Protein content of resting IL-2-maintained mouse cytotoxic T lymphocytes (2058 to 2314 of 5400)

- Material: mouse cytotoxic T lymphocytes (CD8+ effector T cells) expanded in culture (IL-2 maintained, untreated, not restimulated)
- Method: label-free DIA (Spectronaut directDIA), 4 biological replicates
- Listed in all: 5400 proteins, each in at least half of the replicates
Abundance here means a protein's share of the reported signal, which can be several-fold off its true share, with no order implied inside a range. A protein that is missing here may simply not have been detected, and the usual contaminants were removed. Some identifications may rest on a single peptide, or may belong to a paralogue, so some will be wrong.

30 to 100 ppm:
Medium-chain specific acyl-CoA dehydrogenase, mitochondrial (Acadm); Acylglycerol kinase, mitochondrial (Agk); A-kinase anchor protein 8 (Akap8); RAC-alpha serine/threonine-protein kinase (Akt1); MICOS complex subunit Mic27 (Apool); Arf-GAP with Rho-GAP domain, ANK repeat and PH domain-containing protein 1 (Arap1); Brefeldin A-inhibited guanine nucleotide-exchange protein 2 (Arfgef2); ADP-ribosylation factor-like protein 3 (Arl3); ADP-ribosylation factor-like protein 8A (Arl8a); Actin-related protein 2/3 complex subunit 5-like protein (Arpc5l); Outer mitochondrial transmembrane helix translocase (Atad1); Bcl-2 homologous antagonist/killer (Bak1); BRI3-binding protein (Bri3bp); Ribosome biogenesis protein BRX1 homolog (Brix1); T-cell surface glycoprotein CD5 (Cd5); Cell division cycle protein 23 homolog (Cdc23); Centromere protein V (Cenpv); Chromatin assembly factor 1 subunit B (Chaf1b); Methylosome subunit pICln (Clns1a); Protein disulfide isomerase Creld2 (Creld2); RNA polymerase II subunit A C-terminal domain phosphatase (Ctdp1); DnaJ homolog subfamily B member 6 (Dnajb6).
Dipeptidyl peptidase 9 (Dpp9); E3 ubiquitin-protein ligase DTX3L (Dtx3l); Enoyl-CoA hydratase, mitochondrial (Echs1); Early endosome antigen 1 (Eea1); Structure-specific endonuclease subunit EME1 (Eme1); Exosome complex component RRP41 (Exosc4); FAS-associated factor 1 (Faf1); Protein FAM50A (Fam50a); Four and a half LIM domains protein 3 (Fhl3); GA-binding protein alpha chain (Gabpa); Transcription initiation factor IIB (Gtf2b); Inhibitor of nuclear factor kappa-B kinase subunit beta (Ikbkb); U3 small nucleolar ribonucleoprotein protein IMP4 (Imp4); Type II inositol 1,4,5-trisphosphate 5-phosphatase (Inpp5b); Integrator complex subunit 3 (Ints3); Kinesin light chain 1 (Klc1); KRR1 small subunit processome component homolog (Krr1); Low-density lipoprotein receptor (Ldlr); Alpha-2-macroglobulin receptor-associated protein (Lrpap1); MAP kinase-activating death domain protein (Madd); Dolichyl-diphosphooligosaccharide--protein glycosyltransferase subunit MAGT1 (Magt1); Protein MAK16 homolog (Mak16).
Dual specificity mitogen-activated protein kinase kinase 3 (Map2k3); Protein MIX23 (Mix23); Myosin, light chain 12A, regulatory, non-sarcomeric (Myl12a); Unconventional myosin-Ic (Myo1c); Protein NDRG2 (Ndrg2); NADH dehydrogenase [ubiquinone] 1 beta subcomplex subunit 10 (Ndufb10); Omega-amidase NIT2 (Nit2); NmrA-like family domain-containing protein 1 (Nmral1); Neuroplastin (Nptn); Tudor-interacting repair regulator protein (Nudt16l1); Nucleoporin NUP188 (Nup188); Oxysterol-binding protein 1 (Osbp); tRNA N6-adenosine threonylcarbamoyltransferase (Osgep); T-cell receptor beta-2 chain C region (P01851); Peptidyl-prolyl cis-trans isomerase NIMA-interacting 1 (Pin1); 1-phosphatidylinositol 4,5-bisphosphate phosphodiesterase gamma-2 (Plcg2); Pleckstrin homology domain-containing family A member 2 (Plekha2); Pleckstrin homology domain-containing family O member 2 (Plekho2); DNA polymerase epsilon catalytic subunit A (Pole); DNA-directed RNA polymerase I subunit RPA49 (Polr1e); Peptidyl-prolyl cis-trans isomerase-like 3 (Ppil3); Protein phosphatase 1B (Ppm1b).
Serine/threonine-protein phosphatase 4 regulatory subunit 2 (Ppp4r2); Pre-mRNA-splicing factor 38A (Prpf38a); Pyrin and HIN domain-containing protein 1 (Pyhin1); Ras-related protein Rab-35 (Rab35); Retinoblastoma-binding protein 5 (Rbbp5); RNA-binding protein 26 (Rbm26); Ribonuclease H2 subunit B (Rnaseh2b); E3 ubiquitin-protein ligase RNF114 (Rnf114); Rho-associated protein kinase 1 (Rock1); Serine palmitoyltransferase 2 (Sptlc2); Cohesin subunit SA-1 (Stag1); E3 ubiquitin-protein ligase CHIP (Stub1); Small ubiquitin-related modifier 2 (Sumo2); Transforming acidic coiled-coil-containing protein 3 (Tacc3); Tuftelin-interacting protein 11 (Tfip11); THO complex subunit 1 (Thoc1); Voltage-gated monoatomic cation channel TMEM109 (Tmem109); Thioredoxin-related transmembrane protein 1 (Tmx1); Ubiquitin-conjugating enzyme E2 C (Ube2c); Ubiquitin conjugation factor E4 B (Ube4b); Ubiquilin-2 (Ubqln2); Uroporphyrinogen decarboxylase (Urod).
U3 small nucleolar RNA-associated protein 14 homolog A (Utp14a); Exportin-4 (Xpo4); Transcriptional repressor protein YY1 (Yy1); Cytoplasmic 60S subunit biogenesis factor ZNF622 (Znf622).

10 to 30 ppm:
Aladin (Aaas); Alanyl-tRNA editing protein Aarsd1 (Aarsd1); Protein AATF (Aatf); Medium-chain acyl-CoA ligase ACSF2, mitochondrial (Acsf2); Adhesion G-protein coupled receptor V1 (Adgrv1); 1-acyl-sn-glycerol-3-phosphate acyltransferase gamma (Agpat3); RAC-beta serine/threonine-protein kinase (Akt2); AP-1 complex subunit gamma-like 2 (Ap1g2); Apoptotic protease-activating factor 1 (Apaf1); Adipocyte plasma membrane-associated protein (Apmap); ArhGAP9 (Arhgap9); Isoaspartyl peptidase/L-asparaginase (Asrgl1); V-type proton ATPase subunit C 1 (Atp6v1c1); BolA-like protein 1 (Bola1); Histone-arginine methyltransferase CARM1 (Carm1); Coiled-coil and C2 domain-containing protein 1A (Cc2d1a); Coiled-coil domain-containing protein 22 (Ccdc22).
T-cell surface glycoprotein CD3 zeta chain (Cd247); T-cell surface glycoprotein CD3 delta chain (Cd3d); Cell division cycle protein 16 homolog (Cdc16); Ceramide transfer protein (Cert1); CGG triplet repeat-binding protein 1 (Cggbp1); Chromatin assembly factor 1 subunit A (Chaf1a); Citramalyl-CoA lyase, mitochondrial (Clybl); Procollagen galactosyltransferase 1 (Colgalt1); Cleavage and polyadenylation specificity factor subunit 7 (Cpsf7); cAMP-responsive element modulator (Crem); Cathepsin W (Ctsw); Pre-mRNA-splicing factor CWC22 homolog (Cwc22); Spliceosome-associated protein CWC27 homolog (Cwc27); Lipoamide acyltransferase component of branched-chain alpha-keto acid dehydrogenase complex, mitochondrial (Dbt); DDB1- and CUL4-associated factor 13 (Dcaf13); DDB1- and CUL4-associated factor 8 (Dcaf8); DCN1-like protein 1 (Dcun1d1).
Protein DDI1 homolog 2 (Ddi2); Probable ATP-dependent RNA helicase DDX41 (Ddx41); Probable ATP-dependent RNA helicase DDX52 (Ddx52); Probable ATP-dependent RNA helicase DDX56 (Ddx56); 2,4-dienoyl-CoA reductase [(3E)-enoyl-CoA-producing], mitochondrial (Decr1); Sphingolipid delta(4)-desaturase DES1 (Degs1); DEAH (Asp-Glu-Ala-His) box polypeptide 37 (Dhx37); Dimethyladenosine transferase (Dimt1); DnaJ homolog subfamily C member 11 (Dnajc11); DNA (cytosine-5)-methyltransferase 3A (Dnmt3a); Dolichol-phosphate mannosyltransferase subunit 1 (Dpm1); Dihydropyrimidinase-related protein 3 (Dpysl3); Destrin (Dstn); Very long chain fatty acid elongase 1 (Elovl1); ER membrane protein complex subunit 8 (Emc8); Epiplakin (Eppk1); Endoplasmic reticulum-Golgi intermediate compartment protein 1 (Ergic1).
Exosome complex component RRP4 (Exosc2); Exosome complex exonuclease RRP42 (Exosc7); NADPH:adrenodoxin oxidoreductase, mitochondrial (Fdxr); FXYD domain-containing ion transport regulator 5 (Fxyd5); N-acetylgalactosamine kinase (Galk2); ADP-ribosylation factor-binding protein GGA1 (Gga1); Glycolipid transfer protein (Gltp); Cytokine-like nuclear factor N-PAC (Glyr1); Gasdermin-D (Gsdmd); Histone deacetylase 7 (Hdac7); 3-hydroxyisobutyryl-CoA hydrolase, mitochondrial (Hibch); HIG1 domain family member 1A, mitochondrial (Higd1a); Isocitrate dehydrogenase [NADP] cytoplasmic (Idh1); Immunoglobulin-binding protein 1 (Igbp1); Insulin-like growth factor 2 mRNA-binding protein 3 (Igf2bp3); Cytokine receptor common subunit gamma (Il2rg); Immunity-related GTPase family M protein 1 (Irgm1).
Isovaleryl-CoA dehydrogenase, mitochondrial (Ivd); Tyrosine-protein kinase JAK3 (Jak3); Jupiter microtubule associated homolog 2 (Jpt2); Lysine-specific demethylase 3A (Kdm3a); Kinetochore-associated protein 1 (Kntc1); Keratin, type I cytoskeletal 19 (Krt19); La-related protein 4B (Larp4b); LIM and senescent cell antigen-like-containing domain protein 1 (Lims1); Lipopolysaccharide-responsive and beige-like anchor protein (Lrba); Leucine-rich repeat and calponin homology domain-containing protein 4 (Lrch4); U6 snRNA-associated Sm-like protein LSm3 (Lsm3); E3 ubiquitin-protein ligase listerin (Ltn1); Latexin (Lxn); Lymphocyte antigen 6A-2/6E-1 (Ly6a); Protein LZIC (Lzic); Leucine zipper transcription factor-like protein 1 (Lztfl1); Mitotic spindle assembly checkpoint protein MAD1 (Mad1l1).
Methyl-CpG-binding domain protein 3 (Mbd3); Magnesium-dependent phosphatase 1 (Mdp1); Melanoma inhibitory activity protein 2 (Mia2); 3-mercaptopyruvate sulfurtransferase (Mpst); Small ribosomal subunit protein mS22 (Mrps22); Myelin expression factor 2 (Myef2); N-alpha-acetyltransferase 40 (Naa40); Napsin-A (Napsa); Condensin-2 complex subunit G2 (Ncapg2); Nucleoporin NDC1 (Ndc1); Protein NEDD1 (Nedd1); Ubiquitin-like protein NEDD8 (Nedd8); Negative elongation factor B (Nelfb); Protein Niban 1 (Niban1); Nucleolar complex protein 4 homolog (Noc4l); Nuclear receptor-binding protein (Nrbp1); Protein N-terminal asparagine amidohydrolase (Ntan1).
NudC domain-containing protein 3 (Nudcd3); Nucleoporin NUP35 (Nup35); Nucleoporin Nup43 (Nup43); Nucleoporin p58/p45 (Nup58); Nucleolar and spindle-associated protein 1 (Nusap1); 2',5'-phosphodiesterase 12 (Pde12); Serine/threonine-protein phosphatase PGAM5, mitochondrial (Pgam5); Phosphoacetylglucosamine mutase (Pgm3); Serine/threonine-protein kinase PLK1 (Plk1); Polyribonucleotide nucleotidyltransferase 1, mitochondrial (Pnpt1); DNA-directed RNA polymerase II subunit RPB4 (Polr2d); Suppressor of SWI4 1 homolog (Ppan); Serine/threonine-protein phosphatase 2A 56 kDa regulatory subunit gamma isoform (Ppp2r5c); Calcineurin subunit B type 1 (Ppp3r1); Guanine nucleotide-exchange factor SEC12 (Preb); 5'-AMP-activated protein kinase catalytic subunit alpha-1 (Prkaa1); Ribose-phosphate pyrophosphokinase 2 (Prps2).
Prosaposin (Psap); PH and SEC7 domain-containing protein 4 (Psd4); Tyrosine-protein phosphatase non-receptor type 7 (Ptpn7); Peptidyl-tRNA hydrolase 2, mitochondrial (Ptrh2); Pumilio homolog 1 (Pum1); Geranylgeranyl transferase type-2 subunit alpha (Rabggta); Ran-binding protein 9 (Ranbp9); Pre-mRNA-splicing factor RBM22 (Rbm22); E3 ubiquitin-protein ligase RBX1 (Rbx1); Reticulocalbin-2 (Rcn2); Serine/threonine-protein kinase RIO1 (Riok1); Ribonuclease H2 subunit C (Rnaseh2c); E3 ubiquitin-protein ligase RNF126 (Rnf126); E3 ubiquitin-protein ligase RNF213 (Rnf213); E3 ubiquitin-protein ligase BRE1B (Rnf40); Large ribosomal subunit protein uL30-like 1 (Rpl7l1); RNA polymerase-associated protein RTF1 homolog (Rtf1).
Protein SAAL1 (Saal1); Myotubularin-related protein 5 (Sbf1); Selenide, water dikinase 1 (Sephs1); Histone-lysine N-methyltransferase SETD7 (Setd7); Endophilin-B1 (Sh3glb1); Signal-induced proliferation-associated protein 1 (Sipa1); Vacuolar-sorting protein SNF8 (Snf8); Signal recognition particle 14 kDa protein (Srp14); RNA polymerase II subunit A C-terminal domain phosphatase SSU72 (Ssu72); Small ubiquitin-related modifier 1 (Sumo1); Switch-associated protein 70 (Swap70); Tax1-binding protein 1 homolog (Tax1bp1); Testis-expressed protein 10 (Tex10); THO complex subunit 5 homolog (Thoc5); THO complex subunit 6 homolog (Thoc6); Transmembrane 9 superfamily member 4 (Tm9sf4); Transmembrane p24-trafficking protein 7 (Tmed7).
Transmembrane protein 214 (Tmem214); Trafficking protein particle complex subunit 11 (Trappc11); Thioredoxin domain-containing protein 12 (Txndc12); UDP-N-acetylhexosamine pyrophosphorylase-like protein 1 (Uap1l1); Ubiquitin-fold modifier-conjugating enzyme 1 (Ufc1); Ubiquitin-fold modifier 1 (Ufm1); Protein unc-45 homolog A (Unc45a); Ubiquitin carboxyl-terminal hydrolase 10 (Usp10); WD repeat-containing protein 55 (Wdr55); 5'-3' exoribonuclease 1 (Xrn1); YTH domain-containing family protein 2 (Ythdf2); Zinc finger protein 638 (Znf638).